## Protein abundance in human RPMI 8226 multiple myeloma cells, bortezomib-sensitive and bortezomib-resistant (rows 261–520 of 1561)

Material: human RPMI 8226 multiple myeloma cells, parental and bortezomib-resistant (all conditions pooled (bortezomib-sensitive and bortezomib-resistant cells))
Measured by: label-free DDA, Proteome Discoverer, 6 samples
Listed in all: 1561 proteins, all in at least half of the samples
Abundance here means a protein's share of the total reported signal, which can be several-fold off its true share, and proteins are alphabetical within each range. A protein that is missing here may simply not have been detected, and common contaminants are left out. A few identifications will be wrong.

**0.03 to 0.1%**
AARS1 (Alanine--tRNA ligase, cytoplasmic)
ABHD14B (Putative protein-lysine deacylase ABHD14B)
ACADVL (Very long-chain specific acyl-CoA dehydrogenase, mitochondrial)
ACTN4 (Alpha-actinin-4)
AHCY (Adenosylhomocysteinase)
AIFM1 (Apoptosis-inducing factor 1, mitochondrial)
AIMP1 (Aminoacyl tRNA synthase complex-interacting multifunctional protein 1)
AKR1A1 (Aldo-keto reductase family 1 member A1)
ANP32B (Acidic leucine-rich nuclear phosphoprotein 32 family member B)
ANP32E (Acidic leucine-rich nuclear phosphoprotein 32 family member E)
ANXA5 (Annexin A5)
APMAP (Adipocyte plasma membrane-associated protein)
ATAD3A (ATPase family AAA domain-containing protein 3A)
ATIC (Bifunctional purine biosynthesis protein ATIC)
ATP5F1C (ATP synthase F(1) complex subunit gamma, mitochondrial)
ATP5F1D (ATP synthase F(1) complex subunit delta, mitochondrial)
ATP5ME (ATP synthase F(0) complex subunit e, mitochondrial)
ATP5MG (ATP synthase F(0) complex subunit g, mitochondrial)
ATP5PB (ATP synthase peripheral stalk subunit b, mitochondrial)
ATP5PF (ATP synthase peripheral stalk subunit F6, mitochondrial)
B4DLN1 (cDNA FLJ60124, highly similar to Mitochondrial dicarboxylate carrier)
BCAP31 (B-cell receptor-associated protein 31)
BLVRA (Biliverdin reductase A)
BOLA2 (BolA-like protein 2)
C2orf49 (Ashwin)
CAPZA1 (F-actin-capping protein subunit alpha-1)
CAPZB (Capping protein (Actin filament) muscle Z-line, beta, isoform CRA_d)
CBR3 (Carbonyl reductase [NADPH] 3)
CBX3 (Chromobox protein homolog 3)
CCT7 (T-complex protein 1 subunit eta)
CD38 (ADP-ribosyl cyclase/cyclic ADP-ribose hydrolase 1)
CD74 (HLA class II histocompatibility antigen gamma chain)
CDCA2 (Cell division cycle-associated protein 2)
CHCHD3 (MICOS complex subunit)
CORO7 (Coronin-7)
COX4I1 (Cytochrome c oxidase subunit 4 isoform 1, mitochondrial)
COX6B1 (Cytochrome c oxidase subunit 6B1)
CPNE3 (Copine-3)
CPNE5 (Copine-5)
CSTB (Cystatin-B)
CTSC (Dipeptidyl peptidase 1)
CTSD (Cathepsin D)
CYC1 (Cytochrome c1, heme protein, mitochondrial)
CYCS (Cytochrome c)
DAZAP1 (DAZ-associated protein 1)
DDX3X (ATP-dependent RNA helicase DDX3X)
DECR1 (2,4-dienoyl-CoA reductase [(3E)-enoyl-CoA-producing], mitochondrial)
DIAPH2 (Protein diaphanous homolog 2)
DYNC1H1 (Cytoplasmic dynein 1 heavy chain 1)
ECH1 (Delta(3,5)-Delta(2,4)-dienoyl-CoA isomerase, mitochondrial)
EDF1 (Endothelial differentiation-related factor 1)
EIF3A (Eukaryotic translation initiation factor 3 subunit A)
ELOA (Elongin-A)
FABP5 (Fatty acid-binding protein 5)
FAM3C (Protein FAM3C)
FARSB (Phenylalanine--tRNA ligase beta subunit)
FKBP2 (Peptidyl-prolyl cis-trans isomerase FKBP2)
FKBP3 (Peptidyl-prolyl cis-trans isomerase FKBP3)
FKBP8 (Peptidyl-prolyl cis-trans isomerase FKBP8)
FLNA (Filamin-A)
FTSJ3 (pre-rRNA 2'-O-ribose RNA methyltransferase FTSJ3)
FUBP1 (Far upstream element-binding protein 1)
FUS (RNA-binding protein FUS)
G3BP1 (Ras GTPase-activating protein-binding protein 1)
GBE1 (1,4-alpha-glucan-branching enzyme)
GCN1 (Stalled ribosome sensor GCN1)
GDI2 (Rab GDP dissociation inhibitor beta)
GLUD1 (Glutamate dehydrogenase 1, mitochondrial)
GMPS (GMP synthase [glutamine-hydrolyzing])
GPI (Glucose-6-phosphate isomerase)
GRK2 (Beta-adrenergic receptor kinase 1)
GTF2I (General transcription factor II-I)
H2AZ1 (Histone H2A.Z)
HADH (Hydroxyacyl-coenzyme A dehydrogenase, mitochondrial)
HIBCH (3-hydroxyisobutyryl-CoA hydrolase, mitochondrial)
HLA-C (HLA class I histocompatibility antigen, C alpha chain)
HNRNPH2 (Heterogeneous nuclear ribonucleoprotein H2)
HNRNPH3 (Heterogeneous nuclear ribonucleoprotein H3)
HSPH1 (Heat shock protein 105 kDa)
HUWE1 (E3 ubiquitin-protein ligase HUWE1)
ICAM1 (Intercellular adhesion molecule 1)
ICAM3 (Intercellular adhesion molecule 3)
IQGAP1 (Ras GTPase-activating-like protein IQGAP1)
ISG20 (Interferon-stimulated gene 20 kDa protein)
JCHAIN (Immunoglobulin J chain)
KHDRBS1 (KH domain-containing, RNA-binding, signal transduction-associated protein 1)
KPNB1 (Importin subunit beta-1)
LARS1 (Leucine--tRNA ligase, cytoplasmic)
LSP1 (Lymphocyte-specific protein 1)
LUC7L2 (Putative RNA-binding protein Luc7-like 2)
MACROH2A1 (Core histone macro-H2A.1)
MANF (Mesencephalic astrocyte-derived neurotrophic factor)
MAP4 (Microtubule-associated protein 4)
MARS1 (Methionine--tRNA ligase, cytoplasmic)
MCM2 (DNA replication licensing factor MCM2)
MCM5 (DNA replication licensing factor MCM5)
MCM6 (DNA replication licensing factor MCM6)
MDH1 (Malate dehydrogenase, cytoplasmic)
ME2 (NAD-dependent malic enzyme, mitochondrial)
MIEF1 (Mitochondrial ribosome and complex I assembly factor AltMIEF1)
MSN (Moesin)
MTPN (Myotrophin)
MVP (Major vault protein)
MYL12A (Myosin regulatory light chain 12A)
NAA15 (N-alpha-acetyltransferase 15, NatA auxiliary subunit)
NASP (Nuclear autoantigenic sperm protein)
NDUFB10 (NADH dehydrogenase [ubiquinone] 1 beta subcomplex subunit 10)
NHP2L1 (NHP2-like protein 1)
NOP56 (Nucleolar protein 56)
NUDC (Nuclear migration protein nudC)
NUTF2 (Nuclear transport factor 2)
PES1 (Pescadillo homolog)
PLCH1 (1-phosphatidylinositol 4,5-bisphosphate phosphodiesterase eta-1)
PML (Protein PML)
PMPCA (Mitochondrial-processing peptidase subunit alpha)
PNPT1 (Polyribonucleotide nucleotidyltransferase 1, mitochondrial)
PPP2R1A (Serine/threonine-protein phosphatase 2A 65 kDa regulatory subunit A alpha isoform)
PRKDC (DNA-dependent protein kinase catalytic subunit)
PSAP (Prosaposin)
PSMC3 (26S proteasome regulatory subunit 6A)
PSMC6 (26S proteasome regulatory subunit 10B)
PSMD2 (26S proteasome non-ATPase regulatory subunit 2)
PSMD7 (26S proteasome non-ATPase regulatory subunit 7)
PTBP1 (Polypyrimidine tract-binding protein 1)
PUF60 (Poly(U)-binding-splicing factor PUF60)
RAC2 (Ras-related C3 botulinum toxin substrate 2)
RANBP1 (Ran-specific GTPase-activating protein)
RBM14 (RNA-binding protein 14)
RHOA (Transforming protein RhoA)
RNASET2 (Ribonuclease T2)
RPL10A (Large ribosomal subunit protein uL1)
RPL11 (Large ribosomal subunit protein uL5)
RPL13 (Large ribosomal subunit protein eL13)
RPL17 (Large ribosomal subunit protein uL22)
RPL23 (Large ribosomal subunit protein uL14)
RPL24 (Large ribosomal subunit protein eL24)
RPL3 (Large ribosomal subunit protein uL3)
RPL38 (Large ribosomal subunit protein eL38)
RPL4 (Large ribosomal subunit protein uL4)
RPL5 (Large ribosomal subunit protein uL18)
RPL7A (Large ribosomal subunit protein eL8)
RPS13 (Small ribosomal subunit protein uS15)
RPS15A (Small ribosomal subunit protein uS8)
RPS17 (Small ribosomal subunit protein eS17)
RPS20 (Small ribosomal subunit protein uS10)
RPS25 (Small ribosomal subunit protein eS25)
RPS26 (Small ribosomal subunit protein eS26)
RPS27 (Small ribosomal subunit protein eS27)
RPS28 (Small ribosomal subunit protein eS28)
RPS3A (Small ribosomal subunit protein eS1)
RPS6 (Small ribosomal subunit protein eS6)
RTCB (RNA-splicing ligase RtcB homolog)
S100A6 (Protein S100-A6)
SCP2 (Sterol carrier protein 2)
SFXN1 (Sideroflexin-1)
SH3GLB2 (Endophilin-B2)
SLC25A3 (Solute carrier family 25 member 3)
SLIRP (SRA stem-loop-interacting RNA-binding protein, mitochondrial)
SMC1A (Structural maintenance of chromosomes protein 1A)
SMC4 (Structural maintenance of chromosomes protein 4)
SNRPD2 (Small nuclear ribonucleoprotein Sm D2)
SNRPGP15 (Putative small nuclear ribonucleoprotein G-like protein 15)
SPTAN1 (Spectrin alpha chain, non-erythrocytic 1)
SPTBN1 (Spectrin beta chain, non-erythrocytic 1)
SRM (Spermidine synthase)
SRP9 (Signal recognition particle 9 kDa protein)
SRRT (Serrate RNA effector molecule homolog)
SRSF2 (Serine/arginine-rich splicing factor 2)
SRSF7 (Serine/arginine-rich splicing factor 7)
SSR1 (Translocon-associated protein subunit alpha)
SSR4 (Translocon-associated protein subunit delta)
STOML2 (Stomatin-like protein 2, mitochondrial)
SUCLG2 (Succinate--CoA ligase [GDP-forming] subunit beta, mitochondrial)
TAF15 (TATA-binding protein-associated factor 2N)
TAPBP (Tapasin)
TBCA (Tubulin-specific chaperone A)
TCP1 (T-complex protein 1 subunit alpha)
TECR (Very-long-chain enoyl-CoA reductase)
TFRC (Transferrin receptor protein 1)
THOC7 (THO complex subunit 7)
THRAP3 (Thyroid hormone receptor-associated protein 3)
TOMM70 (Mitochondrial import receptor subunit TOM70)
TOP1 (DNA topoisomerase 1)
TPT1 (Translationally-controlled tumor protein)
TRIM28 (Transcription intermediary factor 1-beta)
TRIP13 (Pachytene checkpoint protein 2 homolog)
TTLL12 (Tubulin--tyrosine ligase-like protein 12)
UGGT1 (UDP-glucose:glycoprotein glucosyltransferase 1)
UQCRB (Cytochrome b-c1 complex subunit 7)
UQCRC2 (Cytochrome b-c1 complex subunit 2, mitochondrial)
UQCRH (Cytochrome b-c1 complex subunit 6, mitochondrial)

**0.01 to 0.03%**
ACTR2 (Actin-related protein 2)
ALYREF (THO complex subunit 4)
ANXA4 (Annexin A4)
ARPC3 (Actin-related protein 2/3 complex subunit 3)
ATOX1 (Copper transport protein ATOX1)
ATP5F1E (ATP synthase F(1) complex subunit epsilon, mitochondrial)
C1QBP (Complement component 1 Q subcomponent-binding protein, mitochondrial)
CAD (Multifunctional protein CAD)
CDC37 (Hsp90 co-chaperone Cdc37)
CDC42 (Cell division control protein 42 homolog)
CNPY2 (Protein canopy homolog 2)
COPG1 (Coatomer subunit gamma-1)
CORO1C (Coronin-1C)
CREG1 (Protein CREG1)
CSE1L (Exportin-2)
DARS1 (Aspartate--tRNA ligase, cytoplasmic)
DDX21 (Nucleolar RNA helicase 2)
DEK (Protein DEK)
DEPTOR (DEP domain-containing mTOR-interacting protein)
DNAJA1 (DnaJ homolog subfamily A member 1)
DNAJC2 (DnaJ homolog subfamily C member 2)
ECI1 (Enoyl-CoA delta isomerase 1, mitochondrial)
EIF3I (Eukaryotic translation initiation factor 3 subunit I)
EIF4G1 (Eukaryotic translation initiation factor 4 gamma 1)
ELOB (Elongin-B)
FBL (rRNA 2'-O-methyltransferase fibrillarin)
GART (Trifunctional purine biosynthetic protein adenosine-3)
GFM1 (Elongation factor G, mitochondrial)
GLS (Glutaminase kidney isoform, mitochondrial)
GLYR1 (Cytokine-like nuclear factor N-PAC)
GSPT1 (Eukaryotic peptide chain release factor GTP-binding subunit ERF3A)
HP1BP3 (Heterochromatin protein 1-binding protein 3)
IMPDH1 (Inosine-5'-monophosphate dehydrogenase 1)
KARS1 (Lysine--tRNA ligase)
LMAN2 (Vesicular integral-membrane protein VIP36)
MACROD1 (ADP-ribose glycohydrolase MACROD1)
MRPL9 (Large ribosomal subunit protein bL9m)
MX2 (Interferon-induced GTP-binding protein Mx2)
NAMPT (Nicotinamide phosphoribosyltransferase)
NIPSNAP1 (Protein NipSnap homolog 1)
OGDH (2-oxoglutarate dehydrogenase, mitochondrial)
OXCT1 (Succinyl-CoA:3-ketoacid coenzyme A transferase 1, mitochondrial)
PACSIN1 (Protein kinase C and casein kinase substrate in neurons protein 1)
PDHA1 (Pyruvate dehydrogenase E1 component subunit alpha, somatic form, mitochondrial)
PDHB (Pyruvate dehydrogenase E1 component subunit beta, mitochondrial)
PSMA1 (Proteasome subunit alpha type-1)
PSME3 (Proteasome activator complex subunit 3)
PYGM (Glycogen phosphorylase, muscle form)
RARS1 (Arginine--tRNA ligase, cytoplasmic)
RNPS1 (RNA-binding protein with serine-rich domain 1)
RPL10 (Large ribosomal subunit protein uL16)
RPL14 (Large ribosomal subunit protein eL14)
RPL22 (Large ribosomal subunit protein eL22)
RPL32 (60S ribosomal protein L32)
RPL6 (Large ribosomal subunit protein eL6)
RPS18 (Small ribosomal subunit protein uS13)
RPS24 (Small ribosomal subunit protein eS24)
RPS29 (Small ribosomal subunit protein uS14)
RUVBL1 (RuvB-like 1)
SF3B2 (Splicing factor 3B subunit 2)
SNRPB (Small nuclear ribonucleoprotein-associated proteins B and B')
SOD2 (Superoxide dismutase)
SRP14 (Signal recognition particle 14 kDa protein)
SRSF9 (Serine/arginine-rich splicing factor 9)
STMN1 (Stathmin)
TIMM13 (Mitochondrial import inner membrane translocase subunit Tim13)
TUBB4A (Tubulin beta-4A chain)
UBE2I (SUMO-conjugating enzyme UBC9)
VDAC2 (Non-selective voltage-gated ion channel VDAC2)